## Uncharacterized oxidoreductase F53C11.3 (decr-1.1), Caenorhabditis elegans

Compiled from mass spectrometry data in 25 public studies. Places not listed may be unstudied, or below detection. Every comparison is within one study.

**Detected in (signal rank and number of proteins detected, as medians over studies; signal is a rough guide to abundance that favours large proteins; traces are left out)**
- intestine: rank 460 of 2100 (1 study)
- whole organism: rank 680 of 4100 (6 studies, 370 to 1200)
- whole animal: rank 810 of 5000 (3 studies, 720 to 900)
- young adult: rank 860 of 5200 (2 studies, 850 to 860)
- whole body: rank 1200 of 5100 (7 studies, 800 to 1600)
- dauer larva: rank 950 of 3100 (1 study)
- larva: rank 1000 of 3300 (1 study)
- L4 larva: rank 1200 of 3800 (2 studies, 1100 to 1200)
- gravid adult: rank 1400 of 3400 (1 study)
- adult worm: rank 1200 of 2100 (1 study)

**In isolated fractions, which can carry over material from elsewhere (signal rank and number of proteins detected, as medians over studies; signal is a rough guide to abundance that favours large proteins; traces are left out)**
- whole-animal lysate, insoluble fraction: rank 420 of 2700 (1 study)
- L4 larva, mitochondria: rank 800 of 5900 (1 study)
- whole-animal lysate, soluble fraction: rank 950 of 4000 (1 study)
- whole animal, insoluble fraction: rank 1000 of 3900 (1 study)
- whole animal, polysomes: rank 870 of 2900 (1 study)

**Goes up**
- 1-day-old adult Caenorhabditis elegans wild-type worms; cisplatin (300 ug/ml, 6 h) vs untreated: 1.4× (n=4)
- 1-day-old adult Caenorhabditis elegans sek-1 mutant worms; cisplatin (300 ug/ml, 6 h) vs untreated, in sek-1 mutants: 1.4× (n=4)

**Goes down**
- soluble fraction of lysate from non-synchronized hsp-17 deletion Caenorhabditis elegans heated at 37 °C; added Sip1 vs no added chaperone: 1.7× (n=4)
- whole adult Caenorhabditis elegans worms fed E. coli HT115; tif-1A RNAi vs control RNAi at adult day 12: 1.5× (n=5)

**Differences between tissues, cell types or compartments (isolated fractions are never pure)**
- Caenorhabditis elegans; gonad vs intestine, single-worm tissue: 43× lower (n=6)
- Caenorhabditis elegans; gonad vs intestine, tissue pooled from five worms: 60× lower (n=4)
- Caenorhabditis elegans; gonad vs intestine: 130× lower (n=3)